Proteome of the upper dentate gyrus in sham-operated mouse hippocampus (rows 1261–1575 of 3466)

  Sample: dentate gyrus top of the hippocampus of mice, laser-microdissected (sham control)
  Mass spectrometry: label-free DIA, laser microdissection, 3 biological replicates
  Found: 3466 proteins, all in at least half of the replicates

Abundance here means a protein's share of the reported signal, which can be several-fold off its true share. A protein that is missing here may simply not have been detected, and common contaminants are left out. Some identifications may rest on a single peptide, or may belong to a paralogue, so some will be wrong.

1261. Cab39: 99 ppm
1262. Crtac1: 99 ppm
1263. Slc7a5: 99 ppm
1264. Copb1: 99 ppm
1265. Farsa: 99 ppm
1266. Chmp4b: 99 ppm
1267. Wdr13: 98 ppm
1268. Srrt: 98 ppm
1269. Pacs1: 98 ppm
1270. Lxn: 98 ppm
1271. Apex1: 98 ppm
1272. Slk: 98 ppm
1273. Stxbp5l: 98 ppm
1274. Gnb5: 98 ppm
1275. Cacng8: 98 ppm
1276. Akap7: 98 ppm
1277. Dnaja3: 98 ppm
1278. Hnrnpab: 98 ppm
1279. Lrpprc: 97 ppm
1280. Uso1: 97 ppm
1281. Trappc1: 97 ppm
1282. Bag6: 97 ppm
1283. Nid1: 97 ppm
1284. Ap3d1: 97 ppm
1285. Emc10: 97 ppm
1286. Csnk2a2: 97 ppm
1287. Kcnma1: 96 ppm
1288. Snrpa: 96 ppm
1289. Psmd1: 96 ppm
1290. Elfn2: 96 ppm
1291. Rap1gap: 96 ppm
1292. Ppp2r5e: 96 ppm
1293. Fxr2: 96 ppm
1294. Nwd2: 96 ppm
1295. Abracl: 96 ppm
1296. Prxl2a: 95 ppm
1297. Sarnp: 95 ppm
1298. Usp15: 95 ppm
1299. Sec61a1: 95 ppm
1300. Gnl1: 95 ppm
1301. Cacna2d3: 95 ppm
1302. Snx3: 95 ppm
1303. Abhd16a: 95 ppm
1304. Epn1: 95 ppm
1305. Coasy: 95 ppm
1306. Rps12: 94 ppm
1307. Bclaf1: 94 ppm
1308. Mesd: 94 ppm
1309. Glrx: 94 ppm
1310. Acadsb: 94 ppm
1311. Pitpna: 94 ppm
1312. Trim9: 94 ppm
1313. Cplx1: 93 ppm
1314. Nedd4: 93 ppm
1315. Ncoa5: 93 ppm
1316. Macf1: 93 ppm
1317. Mrpl37: 93 ppm
1318. Usp46: 93 ppm
1319. Adk: 93 ppm
1320. Rpl38: 93 ppm
1321. Snap47: 92 ppm
1322. Ppm1h: 92 ppm
1323. Fn3krp: 92 ppm
1324. Vps26b: 92 ppm
1325. Gsr: 92 ppm
1326. Cnksr2: 92 ppm
1327. Atxn10: 92 ppm
1328. Etfdh: 92 ppm
1329. Psmd9: 91 ppm
1330. Rdh14: 91 ppm
1331. Sccpdh: 91 ppm
1332. Hsd17b8: 91 ppm
1333. Nos1: 91 ppm
1334. Kif1a: 91 ppm
1335. Epha5: 91 ppm
1336. Selenbp1/Selenbp2: 90 ppm
1337. Cox5a: 90 ppm
1338. Tsn: 90 ppm
1339. Rpl13a: 90 ppm
1340. Cops8: 90 ppm
1341. Ddi2: 90 ppm
1342. Paip1: 90 ppm
1343. Slc4a10: 90 ppm
1344. Mcts1: 90 ppm, found in 2 of 3
1345. Gpc1: 90 ppm
1346. Tf: 89 ppm
1347. Lamc1: 89 ppm
1348. Acot2: 89 ppm
1349. Mrps24: 89 ppm
1350. Atad3a: 89 ppm
1351. Nfu1: 89 ppm
1352. Iqgap2: 89 ppm
1353. Gmppb: 89 ppm
1354. Psmc6: 89 ppm
1355. Jup: 89 ppm
1356. Atp6v1g1: 89 ppm
1357. Map4: 88 ppm
1358. Nck2: 88 ppm
1359. Nit1: 88 ppm
1360. Isyna1: 88 ppm
1361. Dhodh: 88 ppm
1362. Itsn1: 88 ppm
1363. Echdc1: 88 ppm
1364. Glrx3: 88 ppm
1365. Cst3: 88 ppm
1366. Tmx2: 87 ppm
1367. Prep: 87 ppm
1368. Mecr: 87 ppm
1369. Lypla2: 87 ppm
1370. Ak2: 87 ppm
1371. Adam10: 87 ppm
1372. Fahd2a: 87 ppm
1373. Copa: 87 ppm
1374. Jam3: 87 ppm
1375. Adgrb3: 87 ppm
1376. Strap: 86 ppm
1377. Dock3: 86 ppm
1378. Ddx6: 86 ppm
1379. Srsf6: 86 ppm
1380. Actbl2: 86 ppm
1381. Rapgef2: 86 ppm
1382. Nfs1: 86 ppm
1383. Eri3: 86 ppm
1384. Atad1: 86 ppm
1385. Cryl1: 86 ppm
1386. Hcn2: 86 ppm
1387. Fsd1: 86 ppm
1388. Cpne4: 86 ppm
1389. Pex5l: 86 ppm
1390. Chp1: 85 ppm
1391. Eif3b: 85 ppm
1392. Qki: 85 ppm
1393. Picalm: 85 ppm
1394. Gria3: 85 ppm
1395. Ccar2: 85 ppm
1396. Coq9: 85 ppm
1397. Slc25a46: 85 ppm
1398. Mfn2: 85 ppm
1399. Tpt1: 85 ppm
1400. Braf: 85 ppm
1401. Strn4: 85 ppm
1402. Dusp3: 85 ppm
1403. Nampt: 85 ppm
1404. Hdac1: 84 ppm
1405. Paics: 84 ppm
1406. Srgap2: 84 ppm
1407. Pgam5: 84 ppm
1408. Syt2: 84 ppm
1409. Cd81: 84 ppm
1410. Arfip2: 84 ppm
1411. Tceal5: 84 ppm
1412. Gna13: 84 ppm
1413. Phactr1: 84 ppm
1414. Mtdh: 84 ppm
1415. Ctnnb1: 84 ppm
1416. Clybl: 84 ppm
1417. Wasf3: 83 ppm
1418. Cntnap2: 83 ppm
1419. G3bp1: 83 ppm
1420. Nlgn2: 83 ppm
1421. Pdk2: 83 ppm
1422. Stx12: 82 ppm
1423. Jph1: 82 ppm
1424. Mthfd1l: 82 ppm
1425. Hibch: 82 ppm
1426. Fech: 82 ppm
1427. Grin2a: 82 ppm
1428. Brca2: 82 ppm
1429. Rbm39: 82 ppm
1430. Acot9: 82 ppm
1431. Cpne1: 81 ppm
1432. Ddx42: 81 ppm
1433. Nagk: 81 ppm
1434. Pafah1b1: 81 ppm
1435. Ptrhd1: 81 ppm
1436. Kif21a: 81 ppm
1437. Vcl: 81 ppm
1438. Wdr54: 81 ppm
1439. Farsb: 81 ppm
1440. Dctn6: 81 ppm
1441. Nt5c: 81 ppm
1442. Huwe1: 81 ppm
1443. Pabpn1: 81 ppm
1444. Ubr4: 81 ppm
1445. Pde1a: 80 ppm
1446. Rpl12: 80 ppm
1447. Lsm3: 80 ppm
1448. Diras1: 80 ppm
1449. Vps51: 80 ppm
1450. Bri3bp: 80 ppm
1451. Arcn1: 80 ppm
1452. Klhl40: 80 ppm
1453. Enah: 80 ppm
1454. G6pdx: 80 ppm
1455. Gnai2: 80 ppm
1456. Kifbp: 80 ppm
1457. Txndc12: 80 ppm
1458. Slc1a4: 80 ppm
1459. Hexa: 80 ppm
1460. Osbpl1a: 80 ppm
1461. Hspg2: 80 ppm
1462. S100b: 80 ppm
1463. Chn1: 80 ppm
1464. Nadk2: 80 ppm
1465. Ssr1: 79 ppm
1466. Cryz: 79 ppm
1467. Lsm4: 79 ppm
1468. Xpo7: 79 ppm
1469. Syne1: 79 ppm
1470. H1-1: 79 ppm
1471. Fam98b: 79 ppm
1472. Tbca: 79 ppm
1473. Stx7: 79 ppm
1474. Shmt2: 79 ppm
1475. Slc25a23: 79 ppm
1476. Rab27b: 79 ppm
1477. Pycr3: 79 ppm
1478. Tsg101: 79 ppm
1479. Exoc2: 78 ppm
1480. Myadm: 78 ppm
1481. Fgf12: 78 ppm
1482. Abcb8: 78 ppm
1483. Gabrb3: 78 ppm
1484. Prpf19: 78 ppm
1485. Appl1: 78 ppm
1486. Comt: 78 ppm
1487. Agap1: 78 ppm
1488. Dync1i2: 78 ppm
1489. Ppp6c: 78 ppm
1490. Ncstn: 78 ppm
1491. Selenom: 78 ppm
1492. Ttr: 78 ppm
1493. Fbxo41: 78 ppm
1494. Hibadh: 77 ppm
1495. Eif3c: 77 ppm
1496. Dpp3: 77 ppm
1497. Hnrnph2: 77 ppm
1498. Kcnd2: 77 ppm
1499. Pakap: 77 ppm
1500. Prmt5: 77 ppm
1501. Rab5c: 76 ppm
1502. Lrrtm1: 76 ppm
1503. Ngef: 76 ppm
1504. Cbx3: 76 ppm
1505. Tom1l2: 76 ppm
1506. Ociad1: 76 ppm
1507. Scai: 76 ppm
1508. Gdap1: 76 ppm
1509. Atp5f1d: 76 ppm
1510. Tpm4: 76 ppm
1511. Erlin2: 76 ppm
1512. Erc1: 75 ppm
1513. Lrrc57: 75 ppm
1514. Tnc: 75 ppm
1515. Micu1: 75 ppm
1516. Bcat2: 75 ppm
1517. Astn1: 75 ppm
1518. Ablim1: 75 ppm
1519. Phpt1: 75 ppm
1520. Npm1: 75 ppm
1521. Rps7: 75 ppm
1522. Gfm1: 75 ppm
1523. Ssbp1: 75 ppm
1524. Rab10: 74 ppm
1525. Psme2: 74 ppm
1526. Psme1: 74 ppm
1527. Lmtk3: 74 ppm
1528. Naxd: 74 ppm
1529. Eif3i: 74 ppm
1530. Hyou1: 74 ppm
1531. Rgs14: 74 ppm
1532. Pgd: 74 ppm
1533. Ddx49: 74 ppm
1534. Mtarc2: 74 ppm
1535. Fam136a: 74 ppm
1536. Arhgap44: 74 ppm
1537. Pnp: 74 ppm
1538. Rabif: 74 ppm
1539. Impdh2: 74 ppm
1540. Eps15l1: 74 ppm
1541. Xpnpep1: 74 ppm
1542. Spr: 73 ppm
1543. Grm3: 73 ppm
1544. Syt3: 73 ppm
1545. Fkbp8: 73 ppm
1546. Usp9x: 73 ppm
1547. Pef1: 73 ppm
1548. Znf207: 73 ppm
1549. Ptpn9: 73 ppm
1550. Rars1: 73 ppm
1551. Vgf: 73 ppm
1552. Cdipt: 73 ppm
1553. Snrpa1: 73 ppm
1554. Anxa3: 73 ppm
1555. Ephx2: 73 ppm
1556. Alcam: 73 ppm
1557. Ptgds: 73 ppm
1558. Tcerg1: 72 ppm
1559. Nudt2: 72 ppm
1560. Psd3: 72 ppm
1561. Pclo: 72 ppm
1562. Dgkg: 72 ppm
1563. Acsf2: 72 ppm
1564. Slc22a17: 72 ppm
1565. Stxbp6: 72 ppm
1566. Sh2b1: 72 ppm
1567. Efr3b: 72 ppm
1568. Calb2: 71 ppm
1569. Ermp1: 71 ppm
1570. Tmem65: 71 ppm
1571. Ephx1: 71 ppm
1572. Scn2a: 71 ppm
1573. Kiaa1549: 71 ppm
1574. Lgals1: 71 ppm
1575. Vps52: 71 ppm